Title: Proteome of mouse pancreatic ductal adenocarcinoma organoids grown in a synthetic PEG hydrogel (rows 1–567 of 5109)

Organoids derived from mouse pancreatic ductal adenocarcinoma were grown from single cells for four days in a synthetic polyethylene glycol (PEG) hydrogel, the CBF-0.5 formulation, in full organoid growth medium. The hydrogel is a defined alternative to animal-derived basement-membrane matrices, so the matrix itself contributes no mouse extracellular-matrix proteins. Whole cell-laden gel plugs were ground and lysed, and protein amounts were estimated from peptide counts (emPAI).

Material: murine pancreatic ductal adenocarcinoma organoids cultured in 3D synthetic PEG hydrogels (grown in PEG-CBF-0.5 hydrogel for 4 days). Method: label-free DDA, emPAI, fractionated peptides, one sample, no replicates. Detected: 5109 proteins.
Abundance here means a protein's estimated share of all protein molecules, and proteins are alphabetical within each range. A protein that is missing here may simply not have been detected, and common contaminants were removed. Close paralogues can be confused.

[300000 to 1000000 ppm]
Gene	Protein name
H4c1	Histone H4

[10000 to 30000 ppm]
Gene	Protein
Actg1	Actin, cytoplasmic 2
Eif5a	Eukaryotic translation initiation factor 5A-1
Krt8	Keratin, type II cytoskeletal 8

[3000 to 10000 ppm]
Gene name	Description
Hspa8	Heat shock cognate 71 kDa protein
Rpl38	Large ribosomal subunit protein eL38
Tagln2	Transgelin-2

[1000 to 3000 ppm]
Symbol	Name
Aldoa	Fructose-bisphosphate aldolase A
Anxa2	Annexin A2
Cfl1	Cofilin-1
Eno1	Alpha-enolase
Fabp5	Fatty acid-binding protein 5
Gapdh	Glyceraldehyde-3-phosphate dehydrogenase
Gstp1	Glutathione S-transferase P 1
H3c2	Histone H3.2
Hsp90aa1	Heat shock protein HSP 90-alpha
Hspd1	60 kDa heat shock protein, mitochondrial
Krt18	Keratin, type I cytoskeletal 18
Krt7	Keratin, type II cytoskeletal 7
Pfn1	Profilin-1
Rpl30	Large ribosomal subunit protein eL30
Rplp2	Large ribosomal subunit protein P2
Rps14	Small ribosomal subunit protein uS11
Rps17	Small ribosomal subunit protein eS17
Tuba1c	Tubulin alpha-1C chain
Tuba4a	Tubulin alpha-4A chain
Tubb5	Tubulin beta-5 chain
Txn	Thioredoxin
Ywhae	14-3-3 protein epsilon

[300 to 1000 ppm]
Gene	Protein name
Acta1	Actin, alpha skeletal muscle
Anxa1	Annexin A1
Anxa3	Annexin A3
Atp5f1b	ATP synthase F(1) complex catalytic subunit beta, mitochondrial
Atp5me	ATP synthase F(0) complex subunit e, mitochondrial
Basp1	Brain acid soluble protein 1
Calu	Calumenin
Cbx5	Chromobox protein homolog 5
Cct5	T-complex protein 1 subunit epsilon
Clu	Clusterin
Cycs	Cytochrome c, somatic
Dbi	Acyl-CoA-binding protein
Dynll1	Dynein light chain 1, cytoplasmic
Eef1a1	Elongation factor 1-alpha 1
Eef2	Elongation factor 2
Eif4a1	Eukaryotic initiation factor 4A-I
Ezr	Ezrin
Fkbp1a	Peptidyl-prolyl cis-trans isomerase FKBP1A
Fkbp4	Peptidyl-prolyl cis-trans isomerase FKBP4
Gdi2	Rab GDP dissociation inhibitor beta
H2az1	Histone H2A.Z
H2bc7	Histone H2B type 1-F/J/L
Hmgb1	High mobility group protein B1
Hmgn1	Non-histone chromosomal protein HMG-14
Hnrnpa2b1	Heterogeneous nuclear ribonucleoproteins A2/B1
Hsp90ab1	Heat shock protein HSP 90-beta
Hspa5	Endoplasmic reticulum chaperone BiP
Hspa9	Stress-70 protein, mitochondrial
Krt19	Keratin, type I cytoskeletal 19
Ldha	L-lactate dehydrogenase A chain
Lgals1	Galectin-1
Lgals2	Galectin-2
Mt2	Metallothionein-2
Myh9	Myosin-9
Myl6	Myosin light polypeptide 6
Npm1	Nucleophosmin
Park7	Parkinson disease protein 7 homolog
Pdia3	Protein disulfide-isomerase A3
Pdlim1	PDZ and LIM domain protein 1
Pgam1	Phosphoglycerate mutase 1
Pgk1	Phosphoglycerate kinase 1
Phgdh	D-3-phosphoglycerate dehydrogenase
Pkm	Pyruvate kinase PKM
Ppia	Peptidyl-prolyl cis-trans isomerase A
Prdx1	Peroxiredoxin-1
Prdx6	Peroxiredoxin-6
Rack1	Small ribosomal subunit protein RACK1
Rpl22	Large ribosomal subunit protein eL22
Rpl23a	Large ribosomal subunit protein uL23
Rpl27	Large ribosomal subunit protein eL27
Rpl3	Large ribosomal subunit protein uL3
Rpl34	Large ribosomal subunit protein eL34
Rpl35	Large ribosomal subunit protein uL29
Rpl5	Large ribosomal subunit protein uL18
Rpl7a	Large ribosomal subunit protein eL8
Rps16	Small ribosomal subunit protein uS9
Rps27	Small ribosomal subunit protein eS27
Rps27a	Ubiquitin-ribosomal protein eS31 fusion protein
Rps27l	Small ribosomal subunit protein eS27-like
Rps28	Small ribosomal subunit protein eS28
Rps3	Small ribosomal subunit protein uS3
Rps3a	Small ribosomal subunit protein eS1
Rps8	Small ribosomal subunit protein eS8
S100a11	Protein S100-A11
Snrpd2	Small nuclear ribonucleoprotein Sm D2
Stip1	Stress-induced-phosphoprotein 1
Tbca	Tubulin-specific chaperone A
Tpi1	Triosephosphate isomerase
Tpt1	Translationally-controlled tumor protein
Tubb3	Tubulin beta-3 chain
Tubb6	Tubulin beta-6 chain
Vcp	Transitional endoplasmic reticulum ATPase
Vdac1	Non-selective voltage-gated ion channel VDAC1
Ybx1	Y-box-binding protein 1
Ywhab	14-3-3 protein beta/alpha
Ywhah	14-3-3 protein eta
Ywhaq	14-3-3 protein theta
Ywhaz	14-3-3 protein zeta/delta

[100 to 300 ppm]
Gene name	Description
Abcf2	ATP-binding cassette sub-family F member 2
Acly	ATP-citrate synthase
Aco2	Aconitate hydratase, mitochondrial
Actbl2	Beta-actin-like protein 2
Actn1	Alpha-actinin-1
Actn4	Alpha-actinin-4
Actr2	Actin-related protein 2
Actr3	Actin-related protein 3
Agr2	Anterior gradient protein 2 homolog
Ahcy	Adenosylhomocysteinase
Ahsa1	Activator of 90 kDa heat shock protein ATPase homolog 1
Aldoc	Fructose-bisphosphate aldolase C
Anp32a	Acidic leucine-rich nuclear phosphoprotein 32 family member A
Anxa11	Annexin A11
Anxa4	Annexin A4
Anxa5	Annexin A5
Anxa7	Annexin A7
Arf3	ADP-ribosylation factor 3
Arf4	ADP-ribosylation factor 4
Arf5	ADP-ribosylation factor 5
Arhgdia	Rho GDP-dissociation inhibitor 1
Arpc1b	Actin-related protein 2/3 complex subunit 1B
Atic	Bifunctional purine biosynthesis protein ATIC
Atp1a1	Sodium/potassium-transporting ATPase subunit alpha-1
Atp5f1a	ATP synthase F(1) complex subunit alpha, mitochondrial
Atp5mk	ATP synthase F(0) complex subunit k, mitochondrial
Atp5pd	ATP synthase peripheral stalk subunit d, mitochondrial
Atp5po	ATP synthase peripheral stalk subunit OSCP, mitochondrial
Bub3	Mitotic checkpoint protein BUB3
Calr	Calreticulin
Canx	Calnexin
Cap1	Adenylyl cyclase-associated protein 1
Cbr1	Carbonyl reductase [NADPH] 1
Cbx3	Chromobox protein homolog 3
Cct2	T-complex protein 1 subunit beta
Cct3	T-complex protein 1 subunit gamma
Cct4	T-complex protein 1 subunit delta
Cct7	T-complex protein 1 subunit eta
Cct8	T-complex protein 1 subunit theta
Cdk1	Cyclin-dependent kinase 1
Cks1b	Cyclin-dependent kinases regulatory subunit 1
Clic4	Chloride intracellular channel protein 4
Cltb	Clathrin light chain B
Cltc	Clathrin heavy chain 1
Cmpk1	UMP-CMP kinase
Cnpy2	Protein canopy homolog 2
Coro1c	Coronin-1C
Cotl1	Coactosin-like protein
Cox4i1	Cytochrome c oxidase subunit 4 isoform 1, mitochondrial
Cox6b1	Cytochrome c oxidase subunit 6B1
Ctnnb1	Catenin beta-1
Ctsb	Cathepsin B
Cyb5a	Cytochrome b5
Cyb5r3	NADH-cytochrome b5 reductase 3
Dars1	Aspartate--tRNA ligase, cytoplasmic
Ddx21	Nucleolar RNA helicase 2
Ddx3x	ATP-dependent RNA helicase DDX3X
Ddx3y	ATP-dependent RNA helicase DDX3Y
Ddx5	Probable ATP-dependent RNA helicase DDX5
Dhfr	Dihydrofolate reductase
Dpysl2	Dihydropyrimidinase-related protein 2
Dstn	Destrin
Dynll2	Dynein light chain 2, cytoplasmic
Eef1d	Elongation factor 1-delta
Eef1g	Elongation factor 1-gamma
Eif1	Eukaryotic translation initiation factor 1
Eif2s1	Eukaryotic translation initiation factor 2 subunit 1
Eif2s2	Eukaryotic translation initiation factor 2 subunit 2
Eif3b	Eukaryotic translation initiation factor 3 subunit B
Eif3f	Eukaryotic translation initiation factor 3 subunit F
Eif3l	Eukaryotic translation initiation factor 3 subunit L
Eif4a3	Eukaryotic initiation factor 4A-III
Eif5	Eukaryotic translation initiation factor 5
Elavl1	ELAV-like protein 1
Elob	Elongin-B
Eloc	Elongin-C
Epcam	Epithelial cell adhesion molecule
Fasn	Fatty acid synthase
Fdps	Farnesyl pyrophosphate synthase
Flna	Filamin-A
Flnb	Filamin-B
Fth1	Ferritin heavy chain
Ftl1	Ferritin light chain 1
Gart	Trifunctional purine biosynthetic protein adenosine-3
Glod4	Glyoxalase domain-containing protein 4
Glud1	Glutamate dehydrogenase 1, mitochondrial
Gnb1	Guanine nucleotide-binding protein G(I)/G(S)/G(T) subunit beta-1
Got2	Aspartate aminotransferase, mitochondrial
Gpd2	Glycerol-3-phosphate dehydrogenase, mitochondrial
Gpx2	Glutathione peroxidase 2
Gsta4	Glutathione S-transferase A4
Gstm1	Glutathione S-transferase Mu 1
Gsto1	Glutathione S-transferase omega-1
H1-0	Histone H1.0
H1-1	Histone H1.1
H1-4	Histone H1.4
H1-5	Histone H1.5
H3-5	Histone H3.3C
Hmga2	High mobility group protein HMGI-C
Hmgb2	High mobility group protein B2
Hmgcs1	Hydroxymethylglutaryl-CoA synthase, cytoplasmic
Hnrnpa1	Heterogeneous nuclear ribonucleoprotein A1
Hnrnpa3	Heterogeneous nuclear ribonucleoprotein A3
Hnrnpc	Heterogeneous nuclear ribonucleoproteins C1/C2
Hnrnph1	Heterogeneous nuclear ribonucleoprotein H
Hnrnpk	Heterogeneous nuclear ribonucleoprotein K
Hnrnpl	Heterogeneous nuclear ribonucleoprotein L
Hnrnpm	Heterogeneous nuclear ribonucleoprotein M
Hpcal1	Hippocalcin-like protein 1
Hprt1	Hypoxanthine-guanine phosphoribosyltransferase
Hsp90b1	Endoplasmin
Hspa1b	Heat shock 70 kDa protein 1B
Hspa2	Heat shock-related 70 kDa protein 2
Hspa4	Heat shock 70 kDa protein 4
Hspe1	10 kDa heat shock protein, mitochondrial
Idh1	Isocitrate dehydrogenase [NADP] cytoplasmic
Impdh2	Inosine-5'-monophosphate dehydrogenase 2
Jup	Junction plakoglobin
Kars1	Lysine--tRNA ligase
Khsrp	Far upstream element-binding protein 2
Lars1	Leucine--tRNA ligase, cytoplasmic
Lasp1	LIM and SH3 domain protein 1
Lgals3	Galectin-3
Lgals4	Galectin-4
Lmna	Prelamin-A/C
Lmnb1	Lamin-B1
Lsm6	U6 snRNA-associated Sm-like protein LSm6
Lyar	Cell growth-regulating nucleolar protein
Mapre1	Microtubule-associated protein RP/EB family member 1
Marcks	Myristoylated alanine-rich C-kinase substrate
Mdh2	Malate dehydrogenase, mitochondrial
Me1	NADP-dependent malic enzyme
Mix23	Protein MIX23
Mtap	S-methyl-5'-thioadenosine phosphorylase
Mthfd1	C-1-tetrahydrofolate synthase, cytoplasmic
Myl12b	Myosin regulatory light chain 12B
Nampt	Nicotinamide phosphoribosyltransferase
Nasp	Nuclear autoantigenic sperm protein
Ndufs6	NADH dehydrogenase [ubiquinone] iron-sulfur protein 6, mitochondrial
Nherf1	Na(+)/H(+) exchange regulatory cofactor NHE-RF1
Nme1	Nucleoside diphosphate kinase A
Nme2	Nucleoside diphosphate kinase B
Nono	Non-POU domain-containing octamer-binding protein
Nsun2	RNA cytosine C(5)-methyltransferase NSUN2
Nudc	Nuclear migration protein nudC
Otub1	Ubiquitin thioesterase OTUB1
P4hb	Protein disulfide-isomerase
Pa2g4	Proliferation-associated protein 2G4
Pabpc1	Polyadenylate-binding protein 1
Pafah1b1	Platelet-activating factor acetylhydrolase IB subunit beta
Pcbp1	Poly(rC)-binding protein 1
Pcna	Proliferating cell nuclear antigen
Pdap1	28 kDa heat- and acid-stable phosphoprotein
Pdhb	Pyruvate dehydrogenase E1 component subunit beta, mitochondrial
Pdia4	Protein disulfide-isomerase A4
Pgd	6-phosphogluconate dehydrogenase, decarboxylating
Pgm1	Phosphoglucomutase-1
Pgrmc1	Membrane-associated progesterone receptor component 1
Phb1	Prohibitin 1
Pnp	Purine nucleoside phosphorylase
Ppib	Peptidyl-prolyl cis-trans isomerase B
Ppid	Peptidyl-prolyl cis-trans isomerase D
Ppil1	Peptidyl-prolyl cis-trans isomerase-like 1
Ppp1r7	Protein phosphatase 1 regulatory subunit 7
Prdx2	Peroxiredoxin-2
Prmt1	Protein arginine N-methyltransferase 1
Psat1	Phosphoserine aminotransferase
Psma1	Proteasome subunit alpha type-1
Psma3	Proteasome subunit alpha type-3
Psma6	Proteasome subunit alpha type-6
Psmb1	Proteasome subunit beta type-1
Psmb3	Proteasome subunit beta type-3
Psmc2	26S proteasome regulatory subunit 7
Psmc3	26S proteasome regulatory subunit 6A
Psmc4	26S proteasome regulatory subunit 6B
Psmc5	26S proteasome regulatory subunit 8
Psmc6	26S proteasome regulatory subunit 10B
Psmd13	26S proteasome non-ATPase regulatory subunit 13
Psmd3	26S proteasome non-ATPase regulatory subunit 3
Psmd4	26S proteasome non-ATPase regulatory subunit 4
Ptbp1	Polypyrimidine tract-binding protein 1
Ptma	Prothymosin alpha
Pycr2	Pyrroline-5-carboxylate reductase 2
Rab14	Ras-related protein Rab-14
Rab1a	Ras-related protein Rab-1A
Rab2a	Ras-related protein Rab-2A
Rab7a	Ras-related protein Rab-7a
Rac1	Ras-related C3 botulinum toxin substrate 1
Rad23b	UV excision repair protein RAD23 homolog B
Ralb	Ras-related protein Ral-B
Ran	GTP-binding nuclear protein Ran
Rbbp7	Histone-binding protein RBBP7
Rbm14	RNA-binding protein 14
Rbm3	RNA-binding protein 3
Rpl10	Large ribosomal subunit protein uL16
Rpl10a	Large ribosomal subunit protein uL1
Rpl17	Large ribosomal subunit protein uL22
Rpl18	Large ribosomal subunit protein eL18
Rpl21	Large ribosomal subunit protein eL21
Rpl23	Large ribosomal subunit protein uL14
Rpl24	Large ribosomal subunit protein eL24
Rpl26	Large ribosomal subunit protein uL24
Rpl28	Large ribosomal subunit protein eL28
Rpl31	Large ribosomal subunit protein eL31
Rpl32	Large ribosomal subunit protein eL32
Rpl35a	Large ribosomal subunit protein eL33
Rpl37a	Large ribosomal subunit protein eL43
Rpl4	Large ribosomal subunit protein uL4
Rpl6	Large ribosomal subunit protein eL6
Rpl7	Large ribosomal subunit protein uL30
Rps11	Small ribosomal subunit protein uS17
Rps12	Small ribosomal subunit protein eS12
Rps15	Small ribosomal subunit protein uS19
Rps15a	Small ribosomal subunit protein uS8
Rps18	Small ribosomal subunit protein uS13
Rps19	Small ribosomal subunit protein eS19
Rps2	Small ribosomal subunit protein uS5
Rps20	Small ribosomal subunit protein uS10
Rps21	Small ribosomal subunit protein eS21
Rps24	Small ribosomal subunit protein eS24
Rps25	Small ribosomal subunit protein eS25
Rps4x	Small ribosomal subunit protein eS4
Rps5	Small ribosomal subunit protein uS7
Rps6	Small ribosomal subunit protein eS6
Rps7	Small ribosomal subunit protein eS7
Rps9	Small ribosomal subunit protein uS4
Rsl1d1	Ribosomal L1 domain-containing protein 1
Ruvbl1	RuvB-like 1
Ruvbl2	RuvB-like 2
S100a10	Protein S100-A10
Sae1	SUMO-activating enzyme subunit 1
Serbp1	SERPINE1 mRNA-binding protein 1
Serf2	Small EDRK-rich factor 2
Serpinb6	Serpin B6
Set	Protein SET
Sfpq	Splicing factor, proline- and glutamine-rich
Slc25a3	Solute carrier family 25 member 3
Slc25a4	ADP/ATP translocase 1
Snrpc	U1 small nuclear ribonucleoprotein C
Snrpd1	Small nuclear ribonucleoprotein Sm D1
Snrpe	Small nuclear ribonucleoprotein E
Sod1	Superoxide dismutase [Cu-Zn]
Spr	Sepiapterin reductase
Sptbn1	Spectrin beta chain, non-erythrocytic 1
Srsf1	Serine/arginine-rich splicing factor 1
Srsf3	Serine/arginine-rich splicing factor 3
Ssb	Lupus La protein homolog
St13	Hsc70-interacting protein
Stmn1	Stathmin
Strap	Serine-threonine kinase receptor-associated protein
Sub1	Activated RNA polymerase II transcriptional coactivator p15
Taldo1	Transaldolase
Tcea1	Transcription elongation factor A protein 1
Tcp1	T-complex protein 1 subunit alpha
Tkt	Transketolase
Tma7	Translation machinery-associated protein 7
Tmed1	Transmembrane emp24 domain-containing protein 1
Tomm34	Mitochondrial import receptor subunit TOM34
Top2a	DNA topoisomerase 2-alpha
Tpm4	Tropomyosin alpha-4 chain
Tra2b	Transformer-2 protein homolog beta
Tspan8	Tetraspanin-8
Txnl1	Thioredoxin-like protein 1
Uba1	Ubiquitin-like modifier-activating enzyme 1
Ube2i	SUMO-conjugating enzyme UBC9
Ube2l3	Ubiquitin-conjugating enzyme E2 L3
Ube2n	Ubiquitin-conjugating enzyme E2 N
Uchl3	Ubiquitin carboxyl-terminal hydrolase isozyme L3
Uqcrc2	Cytochrome b-c1 complex subunit 2, mitochondrial
Uqcrq	Cytochrome b-c1 complex subunit 8
Vapa	Vesicle-associated membrane protein-associated protein A
Vasp	Vasodilator-stimulated phosphoprotein
Vcl	Vinculin
Vdac2	Non-selective voltage-gated ion channel VDAC2
Wars1	Tryptophan--tRNA ligase, cytoplasmic
Wfdc2	WAP four-disulfide core domain protein 2
Ykt6	Synaptobrevin homolog YKT6
Ywhag	14-3-3 protein gamma

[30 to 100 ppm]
Gene	Description
Acat2	Acetyl-CoA acetyltransferase, cytosolic
Acyp1	Acylphosphatase-1
Aimp1	Aminoacyl tRNA synthase complex-interacting multifunctional protein 1
Ak2	Adenylate kinase 2, mitochondrial
Akr1c13	Aldo-keto reductase family 1 member C13
Anp32b	Acidic leucine-rich nuclear phosphoprotein 32 family member B
Anxa13	Annexin A13
Ap2b1	AP-2 complex subunit beta
Arcn1	Coatomer subunit delta
Arf6	ADP-ribosylation factor 6
Arpc2	Actin-related protein 2/3 complex subunit 2
Arpc3	Actin-related protein 2/3 complex subunit 3
Arpp19	cAMP-regulated phosphoprotein 19
Asns	Asparagine synthetase [glutamine-hydrolyzing]
Atp2a2	Sarcoplasmic/endoplasmic reticulum calcium ATPase 2
Atp5f1c	ATP synthase F(1) complex subunit gamma, mitochondrial
Atp5mg	ATP synthase F(0) complex subunit g, mitochondrial
Bcap31	B-cell receptor-associated protein 31
Bzw2	eIF5-mimic protein 1
Cacybp	Calcyclin-binding protein
Calm1	Calmodulin
Capzb	F-actin-capping protein subunit beta
Cbr3	Carbonyl reductase [NADPH] 3
Cbx1	Chromobox protein homolog 1
Cct6a	T-complex protein 1 subunit zeta
Cdc37	Hsp90 co-chaperone Cdc37
Cfl2	Cofilin-2
Chchd2	Coiled-coil-helix-coiled-coil-helix domain-containing protein 2
Cisd1	CDGSH iron-sulfur domain-containing protein 1
Coa3	Cytochrome c oxidase assembly factor 3 homolog, mitochondrial
Csrp1	Cysteine and glycine-rich protein 1
Ctnna1	Catenin alpha-1
Ctnnd1	Catenin delta-1
Ctsz	Cathepsin Z
Cttn	Src substrate cortactin
Cyb5b	Cytochrome b5 type B
Ddt	D-dopachrome decarboxylase
Ddx17	Probable ATP-dependent RNA helicase DDX17
Ddx39a	ATP-dependent RNA helicase DDX39A
Ddx39b	Spliceosome RNA helicase Ddx39b
Dnmt1	DNA (cytosine-5)-methyltransferase 1
Eef1b	Elongation factor 1-beta
Ehd1	EH domain-containing protein 1
Eif2s3x	Eukaryotic translation initiation factor 2 subunit 3, X-linked
Eif3e	Eukaryotic translation initiation factor 3 subunit E
Eif3j2	Eukaryotic translation initiation factor 3 subunit J-B
Eif4a2	Eukaryotic initiation factor 4A-II
Erp29	Endoplasmic reticulum resident protein 29
Esd	S-formylglutathione hydrolase
Etfb	Electron transfer flavoprotein subunit beta
G3bp1	Ras GTPase-activating protein-binding protein 1
G6pdx	Glucose-6-phosphate 1-dehydrogenase X
Galk1	Galactokinase
Ganab	Neutral alpha-glucosidase AB
Ggct	Gamma-glutamylcyclotransferase
Gnai2	Guanine nucleotide-binding protein G(i) subunit alpha-2
Gnai3	Guanine nucleotide-binding protein G(i) subunit alpha-3
Gng12	Guanine nucleotide-binding protein G(I)/G(S)/G(O) subunit gamma-12
Gpi	Glucose-6-phosphate isomerase
Gsn	Gelsolin
H2ac21	Histone H2A type 2-B
Hdgf	Hepatoma-derived growth factor
Hk2	Hexokinase-2
Hmgn2	Non-histone chromosomal protein HMG-17
Hnrnpa0	Heterogeneous nuclear ribonucleoprotein A0
Hnrnpd	Heterogeneous nuclear ribonucleoprotein D0
Hnrnpdl	Heterogeneous nuclear ribonucleoprotein D-like
Hnrnpf	Heterogeneous nuclear ribonucleoprotein F
Hnrnph2	Heterogeneous nuclear ribonucleoprotein H2
Hnrnpu	Heterogeneous nuclear ribonucleoprotein U
Hsd17b10	3-hydroxyacyl-CoA dehydrogenase type-2
Hspb1	Heat shock protein beta-1
Hsph1	Heat shock protein 105 kDa
Hypk	Huntingtin-interacting protein K
Ipo5	Importin-5
Iqgap1	Ras GTPase-activating-like protein IQGAP1
Kif5b	Kinesin-1 heavy chain
Kpnb1	Importin subunit beta-1
Lap3	Cytosol aminopeptidase
Lima1	LIM domain and actin-binding protein 1
Lrrfip1	Leucine-rich repeat flightless-interacting protein 1
Luc7l2	Putative RNA-binding protein Luc7-like 2
Map2k1	Dual specificity mitogen-activated protein kinase kinase 1
Map2k2	Dual specificity mitogen-activated protein kinase kinase 2
Mif	Macrophage migration inhibitory factor
Mrpl33	Large ribosomal subunit protein bL33m
Mrto4	mRNA turnover protein 4 homolog
Msn	Moesin
Mtdh	Protein LYRIC
Mybbp1a	Myb-binding protein 1A
Mydgf	Myeloid-derived growth factor
Myh10	Myosin-10
Ncl	Nucleolin
Nop56	Nucleolar protein 56
Nsfl1c	NSFL1 cofactor p47
Ola1	Obg-like ATPase 1
Pacsin2	Protein kinase C and casein kinase substrate in neurons protein 2
Paics	Bifunctional phosphoribosylaminoimidazole carboxylase/phosphoribosylaminoimidazole succinocarboxamide synthetase
Pcbp2	Poly(rC)-binding protein 2
Pcnp	PEST proteolytic signal-containing nuclear protein
Pdcd6ip	Programmed cell death 6-interacting protein
Pebp1	Phosphatidylethanolamine-binding protein 1
Pfdn6	Prefoldin subunit 6
Pfkl	ATP-dependent 6-phosphofructokinase, liver type
Phb2	Prohibitin-2
Pmm2	Phosphomannomutase 2
Por	NADPH--cytochrome P450 reductase
Ppa1	Inorganic pyrophosphatase
Ppm1g	Protein phosphatase 1G
Ppp1ca	Serine/threonine-protein phosphatase PP1-alpha catalytic subunit
Ppp1cb	Serine/threonine-protein phosphatase PP1-beta catalytic subunit
Ppp2ca	Serine/threonine-protein phosphatase 2A catalytic subunit alpha isoform
Ppp2cb	Serine/threonine-protein phosphatase 2A catalytic subunit beta isoform
Ppp2r1a	Serine/threonine-protein phosphatase 2A 65 kDa regulatory subunit A alpha isoform
Prdx5	Peroxiredoxin-5, mitochondrial
Prkcsh	Glucosidase 2 subunit beta
Prps1	Ribose-phosphate pyrophosphokinase 1
Psma5	Proteasome subunit alpha type-5
Psmb5	Proteasome subunit beta type-5
Psmb7	Proteasome subunit beta type-7
Psmc1	26S proteasome regulatory subunit 4
Psmd11	26S proteasome non-ATPase regulatory subunit 11
Psmd2	26S proteasome non-ATPase regulatory subunit 2
Psmd6	26S proteasome non-ATPase regulatory subunit 6
Q9D937	Uncharacterized protein C11orf98 homolog
Rab11b	Ras-related protein Rab-11B
Rab1b	Ras-related protein Rab-1B
Rab25	Ras-related protein Rab-25
Rala	Ras-related protein Ral-A
Raly	RNA-binding protein Raly
Ranbp1	Ran-specific GTPase-activating protein
Rars1	Arginine--tRNA ligase, cytoplasmic
Rdx	Radixin
Rhoa	Transforming protein RhoA
Rpl15	Large ribosomal subunit protein eL15
Rpl19	Large ribosomal subunit protein eL19
Rpl36a	Large ribosomal subunit protein eL42
Rpl8	Large ribosomal subunit protein uL2
Rplp0	Large ribosomal subunit protein uL10
Rps10	Small ribosomal subunit protein eS10
Rps19bp1	Active regulator of SIRT1
Rpsa	Small ribosomal subunit protein uS2
Sap18	Histone deacetylase complex subunit SAP18
Sarnp	SAP domain-containing ribonucleoprotein
Sdc4	Syndecan-4
Sdha	Succinate dehydrogenase [ubiquinone] flavoprotein subunit, mitochondrial
Selenbp1	Methanethiol oxidase
Septin2	Septin-2
Septin7	Septin-7
Sgta	Small glutamine-rich tetratricopeptide repeat-containing protein alpha
Sh3bgrl	Adapter Sh3bgrl
Slc25a5	ADP/ATP translocase 2
Snrpa	U1 small nuclear ribonucleoprotein A
Snrpg	Small nuclear ribonucleoprotein G
Spcs2	Signal peptidase complex subunit 2
Sptan1	Spectrin alpha chain, non-erythrocytic 1
Sri	Sorcin
Srsf6	Serine/arginine-rich splicing factor 6
Sugt1	Protein SGT1 homolog
Syncrip	Heterogeneous nuclear ribonucleoprotein Q
Tardbp	TAR DNA-binding protein 43
Tars1	Threonine--tRNA ligase 1, cytoplasmic
Tmed2	Transmembrane emp24 domain-containing protein 2
Tmod3	Tropomodulin-3
Top1	DNA topoisomerase 1
Tpd52l2	Tumor protein D54
Tpm1	Tropomyosin alpha-1 chain
Trim28	Transcription intermediary factor 1-beta
Tufm	Elongation factor Tu, mitochondrial
Twf1	Twinfilin-1
Ube2v1	Ubiquitin-conjugating enzyme E2 variant 1
Ubl5	Ubiquitin-like protein 5
Uchl5	Ubiquitin carboxyl-terminal hydrolase isozyme L5
Uqcr10	Cytochrome b-c1 complex subunit 9
Uqcrb	Cytochrome b-c1 complex subunit 7
Usp14	Ubiquitin carboxyl-terminal hydrolase 14
Vamp8	Vesicle-associated membrane protein 8
Vapb	Vesicle-associated membrane protein-associated protein B
Vars1	Valine--tRNA ligase
Vbp1	Prefoldin subunit 3
Vil1	Villin-1
Wdr1	WD repeat-containing protein 1

The simple epithelial and ductal keratins Krt8, Krt18, Krt7 and Krt19 rank high, consistent with the ductal origin of these tumour cells. Glycolytic enzymes (Gapdh, Eno1, Aldoa, Pgk1, Pkm) and ribosomal proteins are also prominent, as expected for proliferating cancer cells. emPAI tends to overstate small proteins with many observed peptides, which likely explains the very large value for histone H4.